== Asp-Phe ==

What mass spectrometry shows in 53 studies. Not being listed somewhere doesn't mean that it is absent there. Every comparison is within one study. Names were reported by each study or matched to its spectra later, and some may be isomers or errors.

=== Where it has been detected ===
  feces (Mus musculus)  4 studies
  blood serum (Homo sapiens)  3 studies
  muscle (Bos taurus)  2 studies
  MDA-MB-231 cells (Homo sapiens)  2 studies
  feces (Homo sapiens)  2 studies
  stool (Homo sapiens)  2 studies
  duodenum (Mus musculus)  2 studies
  ileum (Mus musculus)  2 studies
  jejunum (Mus musculus)  2 studies
  plant tissue (Albizia julibrissin)  1 study
  onion (Allium cepa)  1 study
  several tissues (Allium macrostemon)  1 study
  cultured cells (Amycolatopsis japonicum)  1 study
  whole plant (Arabidopsis thaliana)  1 study
  cultured cells (Bacillus)  1 study
  cultured cells (Bacillus subtilis)  1 study
  skeletal muscle (Bos taurus)  1 study
  beef muscle (Bos taurus)  1 study
  beef (Bos taurus)  1 study
  blood plasma (Canis lupus familiaris)  1 study
  saliva (Homo sapiens)  1 study
  RKO cells (Homo sapiens)  1 study
  cord blood serum (Homo sapiens)  1 study
  vaginal fluid (Homo sapiens)  1 study
  blood (Homo sapiens)  1 study
  SNU-668 cells (Homo sapiens)  1 study
  milk (Homo sapiens)  1 study
  jejunum lumen (Homo sapiens)  1 study
  intestinal lumen (Homo sapiens)  1 study
  HEK293T cells (Homo sapiens)  1 study
  urine (Homo sapiens)  1 study
  whole insects (Insecta)  1 study
  foregut and midgut (Kyphosus cinerascens)  1 study
  foregut and midgut (Kyphosus hawaiiensis)  1 study
  hindgut (Kyphosus hawaiiensis)  1 study
  foregut and midgut (Kyphosus sandwicensis)  1 study
  hindgut (Kyphosus sandwicensis)  1 study
  foregut and midgut (Kyphosus vaigiensis)  1 study
  cultured cells (Lacticaseibacillus casei)  1 study
  lettuce (Lactuca sativa)  1 study
  liver (Macaca fascicularis)  1 study
  blood serum (Macaca fascicularis)  1 study
  hepatic portal vein serum (Macaca fascicularis)  1 study
  apple cider (Malus domestica)  1 study
  plant tissue (Manihot esculenta)  1 study
  pancreatic islets (Mus musculus)  1 study
  ileal contents (Mus musculus)  1 study
  spleen (Mus musculus)  1 study
  brown adipose tissue (Mus musculus)  1 study
  colon (Mus musculus)  1 study
  stomach (Mus musculus)  1 study
  adrenal gland (Mus musculus)  1 study
  kidney (Mus musculus)  1 study
  muscle (Mus musculus)  1 study
  cecal contents (Mus musculus)  1 study
  cecal contents (Mus musculus with Eggerthella lenta)  1 study
  large intestine contents (Mus musculus)  1 study
  large intestine contents (Mus musculus with Eggerthella lenta)  1 study
  small intestine contents (Mus musculus)  1 study
  small intestine contents (Mus musculus with Eggerthella lenta)  1 study
  small intestine lumen (Mus sp.)  1 study
  leaf (Nicotiana benthamiana)  1 study
  mixed tissues (Oryza sativa)  1 study
  blood (Papio)  1 study
  cultured cells (Penicillium sp.)  1 study
  plant extract (Piper fimbriulatum)  1 study
  plant tissue (Polygonatum cyrtonema)  1 study
  plant tissue (Portulaca oleracea)  1 study
  cultured cells (Pseudomonas sp. with Bacillus subtilis)  1 study
  feces (Rattus norvegicus)  1 study
  plant tissue (Sedum alfredii)  1 study
  fruit core (Solanum lycopersicum)  1 study
  fruit endocarp (Solanum lycopersicum)  1 study
  leaf (Solanum lycopersicum)  1 study
  fruit locular tissue (Solanum lycopersicum)  1 study
  fruit mesocarp (Solanum lycopersicum)  1 study
  fruit placenta (Solanum lycopersicum)  1 study
  seed (Solanum lycopersicum)  1 study
  seedling (Solanum lycopersicum)  1 study
  fruit skin (Solanum lycopersicum)  1 study
  stem (Solanum lycopersicum)  1 study
  tomato (Solanum lycopersicum)  1 study
  fruit (Solanum lycopersicum)  1 study
  french fries (Solanum tuberosum)  1 study
  root (Sorghum bicolor)  1 study
  plant tissue (Vachellia farnesiana)  1 study
  environmental samples (microbial community)  1 study
  feces (microbial community with Nasua nasua)  1 study
  feces (microbial community with Ursus arctos)  1 study
  feces (microbial community with Ursus thibetanus)  1 study
  seawater (microbial community)  1 study
  red tide seawater (microbial community)  1 study
  sea foam (microbial community)  1 study

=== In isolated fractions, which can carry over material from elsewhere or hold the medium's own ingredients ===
  cultured cells, culture medium (Staphylococcus aureus)  2 studies

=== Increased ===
  immediately after race walking vs before exercise [serum of male student race walkers]: 1.9× (n=19)
  gallstone disease with Liver-Gallbladder Damp-Heat syndrome vs healthy [serum of adult humans with gallstone disease vs serum of adult humans]: 1.8× (n=28)
  hSPAR overexpression vs empty vector [human MDA-MB-231 breast cancer cells]: 1.8× (n=3)
  hSPAR-C overexpression vs empty vector [human MDA-MB-231 breast cancer cells]: 2.2× (n=3)